## NACA, Nascent polypeptide-associated complex subunit alpha in Bos taurus

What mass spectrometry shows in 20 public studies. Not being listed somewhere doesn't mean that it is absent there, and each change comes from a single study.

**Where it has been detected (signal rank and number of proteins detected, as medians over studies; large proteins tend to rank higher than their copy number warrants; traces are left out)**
* granulosa cells | no. 210 of 4100 (1 study)
* soft palate epithelial cells (Bos taurus with Foot-and-mouth disease virus) | no. 180 of 2400 (1 study)
* cumulus cells | no. 260 of 2100 (1 study)
* corpus luteum | no. 240 of 1700 (1 study)
* rumen wall | no. 150 of 560 (1 study)
* blastocyst | no. 380 of 2200 (2 studies, 340 to 420)
* MDBK cells (Bos taurus with Caprine alphaherpesvirus 1) | no. 760 of 3100 (1 study)
* endometrial epithelial cells | no. 560 of 1700 (1 study)
* MDBK cells | no. 770 of 3100 (1 study)
* submandibular gland | no. 770 of 3100 (1 study)
* testis | no. 960 of 4400 (1 study)
* anterior pituitary | no. 890 of 3800 (1 study)
* kidney | no. 1300 of 5200 (1 study)
* liver | no. 500 of 720 (1 study)
* peripheral blood lymphocytes | no. 840 of 1900 (1 study)
* oocytes | no. 570 of 840 (1 study)
* vitreous humor | no. 780 of 1200 (1 study)
* embryo | no. 980 of 1700 (1 study)
* arcuate nucleus | no. 1900 of 4300 (1 study)
* rumen epithelium | no. 1600 of 3000 (1 study)

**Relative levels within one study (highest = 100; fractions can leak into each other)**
* blastocyst 100, 4-6 cell embryo 17, 8-12 cell embryo 17

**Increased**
* blastocyst vs 8-12 cell stage — pools of 4 in vivo-developed embryos from Holstein donor cows — 4.8x (n=4)

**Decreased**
* pregnancy month >7 vs month 1-2 — corpus luteum of German Fleckvieh dairy cows — 1.7x (n=8)
* conventional differentiation medium vs undifferentiated myoblasts in myoblast medium — primary bovine myoblast lines derived from skeletal muscle and expanded in culture — 3x (n=2)